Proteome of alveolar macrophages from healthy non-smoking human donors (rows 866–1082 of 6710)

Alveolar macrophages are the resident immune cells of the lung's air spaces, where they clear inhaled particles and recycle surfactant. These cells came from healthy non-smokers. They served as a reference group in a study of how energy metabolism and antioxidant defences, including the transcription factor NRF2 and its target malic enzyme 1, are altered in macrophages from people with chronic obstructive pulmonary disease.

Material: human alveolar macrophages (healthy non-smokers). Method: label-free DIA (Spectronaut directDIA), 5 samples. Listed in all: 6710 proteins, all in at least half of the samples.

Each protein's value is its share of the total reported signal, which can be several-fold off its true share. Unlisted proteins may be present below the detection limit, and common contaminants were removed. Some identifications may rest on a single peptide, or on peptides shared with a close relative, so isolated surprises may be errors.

Eukaryotic translation initiation factor 3 subunit C (EIF3C): 0.013%; WD repeat- and FYVE domain-containing protein 4 (WDFY4): 0.013%; Probable cysteine--tRNA ligase, mitochondrial (CARS2): 0.013%; RNA-binding protein Raly (RALY): 0.013%; Engulfment and cell motility protein 1 (ELMO1): 0.013%; Y-box-binding protein 1 (YBX1): 0.013%; Hsc70-interacting protein (ST13): 0.013%; Bifunctional purine biosynthesis protein ATIC (ATIC): 0.013%; Erlin-1 (ERLIN1): 0.013%; Small nuclear ribonucleoprotein-associated proteins B and B' (SNRPB/SNRPN): 0.013%; Small nuclear ribonucleoprotein Sm D2 (SNRPD2): 0.013%; Transmembrane emp24 domain-containing protein 9 (TMED9): 0.013%; Kinesin-1 heavy chain (KIF5B): 0.013%; Vitamin D-binding protein (GC): 0.013%; Protein NipSnap homolog 2 (NIPSNAP2): 0.013%; Carbonic anhydrase 2 (CA2): 0.013%; Protein sel-1 homolog 1 (SEL1L): 0.013%; Galectin-9 (LGALS9): 0.013%; 26S proteasome non-ATPase regulatory subunit 1 (PSMD1): 0.013%; Proto-oncogene tyrosine-protein kinase Src (SRC): 0.013%; LRP chaperone MESD (MESD): 0.013%; Serine hydroxymethyltransferase, mitochondrial (SHMT2): 0.013%; CD109 antigen (CD109): 0.013%; Cytochrome b-245 chaperone 1 (CYBC1): 0.013%; Tyrosine-protein kinase HCK (HCK): 0.013%; Elongation factor G, mitochondrial (GFM1): 0.013%.
Serine/threonine-protein kinase MRCK beta (CDC42BPB): 0.013%; Presequence protease, mitochondrial (PITRM1): 0.013%; Thioredoxin domain-containing protein 5 (TXNDC5): 0.013%; Tyrosine-protein kinase SYK (SYK): 0.013%; Misshapen-like kinase 1 (MINK1): 0.013%; Phosphoglucomutase-1 (PGM1): 0.013%; Microtubule-associated protein 1S (MAP1S): 0.013%; Large ribosomal subunit protein eL28 (RPL28): 0.013%; Heme oxygenase 2 (HMOX2): 0.013%; Cytochrome c oxidase subunit NDUFA4 (NDUFA4): 0.013%; Ras-related GTP-binding protein C (RRAGC): 0.013%; Eukaryotic translation initiation factor 2 subunit 3 (EIF2S3): 0.013%; 26S proteasome non-ATPase regulatory subunit 2 (PSMD2): 0.012%; Pre-mRNA-processing factor 19 (PRPF19): 0.012%; Nucleoporin p54 (NUP54): 0.012%; Stomatin-like protein 2, mitochondrial (STOML2): 0.012%; Guanine nucleotide-binding protein G(I)/G(S)/G(T) subunit beta-1 (GNB1): 0.012%; Prenylcysteine oxidase 1 (PCYOX1): 0.012%; Ribosomal protein S6 kinase alpha-1 (RPS6KA1): 0.012%; Eukaryotic translation initiation factor 3 subunit E (EIF3E): 0.012%; Target of Myb1 membrane trafficking protein (TOM1): 0.012%; Sperm-associated antigen 6 (SPAG6): 0.012%; Large ribosomal subunit protein eL34 (RPL34): 0.012%; Disintegrin and metalloproteinase domain-containing protein 10 (ADAM10): 0.012%; Heterogeneous nuclear ribonucleoprotein H3 (HNRNPH3): 0.012%; Serine/arginine-rich splicing factor 3 (SRSF3): 0.012%.
Syntenin-1 (SDCBP): 0.012%; Protein HTATIP2 (HTATIP2): 0.012%; NADH dehydrogenase [ubiquinone] 1 alpha subcomplex subunit 9, mitochondrial (NDUFA9): 0.012%; D-glutamate cyclase, mitochondrial (DGLUCY): 0.012%; Serine/threonine-protein kinase 11-interacting protein (STK11IP): 0.012%; PML-RARA-regulated adapter molecule 1 (PRAM1): 0.012%; Proteasome subunit alpha type-4 (PSMA4): 0.012%; Aldehyde dehydrogenase family 3 member B1 (ALDH3B1): 0.012%; DNA repair nuclease/redox regulator APEX1 (APEX1): 0.012%; Putative neutrophil cytosol factor 1B (NCF1B): 0.012%; Mitochondrial pyruvate carrier 2 (MPC2): 0.012%; OCIA domain-containing protein 1 (OCIAD1): 0.012%; Puromycin-sensitive aminopeptidase (NPEPPS): 0.012%; Cytochrome c oxidase subunit 6B1 (COX6B1): 0.012%; Voltage-gated monoatomic cation channel TMEM109 (TMEM109): 0.012%; Polyribonucleotide nucleotidyltransferase 1, mitochondrial (PNPT1): 0.012%; Integrin alpha-L (ITGAL): 0.012%; Small ribosomal subunit protein eS17 (RPS17): 0.012%; MICOS complex subunit MIC19 (CHCHD3): 0.012%; UV excision repair protein RAD23 homolog B (RAD23B): 0.012%; HLA class I histocompatibility antigen, B alpha chain (HLA-B): 0.012%; Mechanosensitive cation channel TMEM63A (TMEM63A): 0.012%; Structural maintenance of chromosomes protein 1A (SMC1A): 0.012%; Phosphatidylserine lipase ABHD16A (ABHD16A): 0.012%; Sialate O-acetylesterase (SIAE): 0.012%; Large ribosomal subunit protein eL21 (RPL21): 0.012%.
Heat shock protein 105 kDa (HSPH1): 0.012%; KH domain-containing, RNA-binding, signal transduction-associated protein 1 (KHDRBS1): 0.012%; Dolichol-phosphate mannosyltransferase subunit 1 (DPM1): 0.012%; Nck-associated protein 1-like (NCKAP1L): 0.012%; Vacuolar protein sorting-associated protein 16 homolog (VPS16): 0.012%; Transcription intermediary factor 1-beta (TRIM28): 0.012%; LIM domain and actin-binding protein 1 (LIMA1): 0.012%; Transmembrane emp24 domain-containing protein 5 (TMED5): 0.012%; Basigin (BSG): 0.012%; Gamma-glutamyl hydrolase (GGH): 0.012%; WASH complex subunit 2A (WASHC2A): 0.012%; RuvB-like 2 (RUVBL2): 0.012%; Serine/arginine repetitive matrix protein 2 (SRRM2): 0.012%; AP-1 complex subunit gamma-1 (AP1G1): 0.012%; Vacuolar protein sorting-associated protein 18 homolog (VPS18): 0.012%; Adapter SH3BGRL (SH3BGRL): 0.012%; Actin-histidine N-methyltransferase (SETD3): 0.012%; Probable ATP-dependent RNA helicase DDX46 (DDX46): 0.012%; Aspartyl/asparaginyl beta-hydroxylase (ASPH): 0.012%; Histone H1.10 (H1-10): 0.012%; Integrin beta-1 (ITGB1): 0.012%; Exportin-1 (XPO1): 0.012%; Ubiquitin carboxyl-terminal hydrolase 9X (USP9X): 0.012%; Acidic leucine-rich nuclear phosphoprotein 32 family member A (ANP32A): 0.011%; LEM domain-containing protein 2 (LEMD2): 0.011%; Glycogen phosphorylase, muscle form (PYGM): 0.011%.
Poly [ADP-ribose] polymerase 1 (PARP1): 0.011%; 26S proteasome non-ATPase regulatory subunit 11 (PSMD11): 0.011%; Eukaryotic translation initiation factor 3 subunit L (EIF3L): 0.011%; Membrane-associated progesterone receptor component 1 (PGRMC1): 0.011%; Histone-binding protein RBBP4 (RBBP4): 0.011%; Glyoxylate reductase/hydroxypyruvate reductase (GRHPR): 0.011%; Large ribosomal subunit protein eL32 (RPL32): 0.011%; E3 ubiquitin-protein ligase HUWE1 (HUWE1): 0.011%; Melanoma inhibitory activity protein 2 (MIA2): 0.011%; Methionine--tRNA ligase, cytoplasmic (MARS1): 0.011%; Signal transducer and activator of transcription 3 (STAT3): 0.011%; Cytoskeleton-associated protein 4 (CKAP4): 0.011%; Proteasome subunit beta type-1 (PSMB1): 0.011%; 26S proteasome non-ATPase regulatory subunit 3 (PSMD3): 0.011%; Peptidyl-prolyl cis-trans isomerase F, mitochondrial (PPIF): 0.011%; Immunoglobulin heavy constant alpha 1 (IGHA1): 0.011%; Complement C1q subcomponent subunit B (C1QB): 0.011%; Ubiquitin-like modifier-activating enzyme 6 (UBA6): 0.011%; EH domain-containing protein 3 (EHD3): 0.011%; Nestin (NES): 0.011%; RNA-binding protein 14 (RBM14): 0.011%; NADH dehydrogenase [ubiquinone] iron-sulfur protein 3, mitochondrial (NDUFS3): 0.011%; Chitinase domain-containing protein 1 (CHID1): 0.011%; Sodium/hydrogen exchanger 6 (SLC9A6): 0.011%; Proliferation-associated protein 2G4 (PA2G4): 0.011%; Acylglycerol kinase, mitochondrial (AGK): 0.011%.
Secretory carrier-associated membrane protein 3 (SCAMP3): 0.011%; Kynureninase (KYNU): 0.011%; Thioredoxin reductase 2, mitochondrial (TXNRD2): 0.011%; Serpin B6 (SERPINB6): 0.011%; Complex I assembly factor ACAD9, mitochondrial (ACAD9): 0.011%; Desmoplakin (DSP): 0.011%; Long-chain-fatty-acid--CoA ligase 4 (ACSL4): 0.011%; HLA class II histocompatibility antigen, DQ alpha 1 chain (HLA-DQA1): 0.011%; Keratin, type I cytoskeletal 18 (KRT18): 0.011%; WASH complex subunit 4 (WASHC4): 0.011%; Monofunctional C1-tetrahydrofolate synthase, mitochondrial (MTHFD1L): 0.011%; Torsin-1B (TOR1B): 0.011%; Caspase-1 (CASP1): 0.011%; Guanylate-binding protein 1 (GBP1): 0.011%; Protein SET (SET): 0.011%; Quinone oxidoreductase (CRYZ): 0.011%; Rho GTPase-activating protein 1 (ARHGAP1): 0.011%; Dehydrogenase/reductase SDR family member 4 (DHRS4): 0.011%; Elongation factor 1-beta (EEF1B2): 0.011%; Platelet-activating factor acetylhydrolase IB subunit beta (PAFAH1B1): 0.011%; Structural maintenance of chromosomes protein 3 (SMC3): 0.011%; Proteasome subunit alpha type-2 (PSMA2): 0.011%; Bcl-2-like protein 13 (BCL2L13): 0.011%; DmX-like protein 2 (DMXL2): 0.011%; Dual specificity protein phosphatase 12 (DUSP12): 0.011%; rRNA 2'-O-methyltransferase fibrillarin (FBL): 0.011%.
26S proteasome regulatory subunit 6A (PSMC3): 0.011%; Glycerol kinase (GK): 0.011%; DnaJ homolog subfamily B member 11 (DNAJB11): 0.011%; Pleckstrin homology domain-containing family O member 2 (PLEKHO2): 0.011%; Phospholipid hydroperoxide glutathione peroxidase GPX4 (GPX4): 0.011%; Transmembrane 9 superfamily member 2 (TM9SF2): 0.01%; Tubulin polyglutamylase TTLL7 (TTLL7): 0.01%; Coiled-coil domain-containing protein 22 (CCDC22): 0.01%; Phenylalanine--tRNA ligase beta subunit (FARSB): 0.01%; Sec1 family domain-containing protein 1 (SCFD1): 0.01%; Beta-2-glycoprotein 1 (APOH): 0.01%; Cell cycle and apoptosis regulator protein 2 (CCAR2): 0.01%; Serine/threonine-protein kinase PAK 2 (PAK2): 0.01%; V-type proton ATPase 16 kDa proteolipid subunit c (ATP6V0C): 0.01%; Microsomal glutathione S-transferase 2 (MGST2): 0.01%; Small ribosomal subunit protein uS19 (RPS15): 0.01%; Protein THEM6 (THEM6): 0.01%; NADH dehydrogenase [ubiquinone] flavoprotein 1, mitochondrial (NDUFV1): 0.01%; cAMP-dependent protein kinase type I-alpha regulatory subunit (PRKAR1A): 0.01%; 26S proteasome regulatory subunit 4 (PSMC1): 0.01%; Protein spinster homolog 1 (SPNS1): 0.01%; 26S proteasome regulatory subunit 8 (PSMC5): 0.01%; Arf-GAP with Rho-GAP domain, ANK repeat and PH domain-containing protein 1 (ARAP1): 0.01%; Thioredoxin reductase 1, cytoplasmic (TXNRD1): 0.01%; Shootin-1 (SHTN1): 0.01%; Protein mono-ADP-ribosyltransferase PARP9 (PARP9): 0.01%.
Leukosialin (SPN): 0.01%; Heterogeneous nuclear ribonucleoprotein F (HNRNPF): 0.01%; Major facilitator superfamily domain-containing protein 10 (MFSD10): 0.01%; Protein CREG1 (CREG1): 0.01%; Very-long-chain (3R)-3-hydroxyacyl-CoA dehydratase 3 (HACD3): 0.01%; Glutaredoxin-3 (GLRX3): 0.01%; Proteasome subunit alpha type-3 (PSMA3): 0.01%; U4/U6 small nuclear ribonucleoprotein Prp4 (PRPF4): 0.01%; Large ribosomal subunit protein eL24 (RPL24): 0.01%; Protein VAC14 homolog (VAC14): 0.01%; Disabled homolog 2 (DAB2): 0.01%; Epidermal growth factor receptor substrate 15 (EPS15): 0.01%; Signal peptidase complex subunit 3 (SPCS3): 0.01%; Inactive C-alpha-formylglycine-generating enzyme 2 (SUMF2): 0.01%; Nucleolar protein 56 (NOP56): 0.01%; Immunoglobulin kappa constant (IGKC): 0.01%; DNA repair protein RAD50 (RAD50): 0.01%; Nicastrin (NCSTN): 0.01%; Serine/arginine-rich splicing factor 7 (SRSF7): 0.01%; Torsin-4A (TOR4A): 0.01%; Acetyl-coenzyme A synthetase 2-like, mitochondrial (ACSS1): 0.0099%; L-xylulose reductase (DCXR): 0.0099%; SWI/SNF-related matrix-associated actin-dependent regulator of chromatin subfamily A member 5 (SMARCA5): 0.0099%; Protein kinase C and casein kinase substrate in neurons protein 2 (PACSIN2): 0.0099%; Chloride intracellular channel protein 4 (CLIC4): 0.0098%; Acyl-coenzyme A thioesterase 13 (ACOT13): 0.0098%.
14-3-3 protein theta (YWHAQ): 0.0098%; Far upstream element-binding protein 1 (FUBP1): 0.0098%; Tyrosine-protein phosphatase non-receptor type 9 (PTPN9): 0.0098%; Vesicle-associated membrane protein 2 (VAMP2): 0.0098%; 26S proteasome regulatory subunit 10B (PSMC6): 0.0098%; Protein SEC13 homolog (SEC13): 0.0097%; SERPINE1 mRNA-binding protein 1 (SERBP1): 0.0097%; Vinculin (VCL): 0.0097%; ATP-binding cassette sub-family D member 1 (ABCD1): 0.0097%.